**PF3D7_1030800 (Calmodulin), Plasmodium falciparum [Q8IJ97]**

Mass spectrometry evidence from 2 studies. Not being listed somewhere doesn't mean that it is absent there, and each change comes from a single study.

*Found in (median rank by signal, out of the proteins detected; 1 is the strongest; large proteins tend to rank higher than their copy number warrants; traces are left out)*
• gametocytes [rank 2400 of 4300 (1 study)]
• cultured cells [rank 2400 of 3700 (1 study)]

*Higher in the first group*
• DPL deletion vs wild type, day 9 [Plasmodium falciparum IGP2 gametocytes in cultured human red blood cells]: 1.6× (n=4)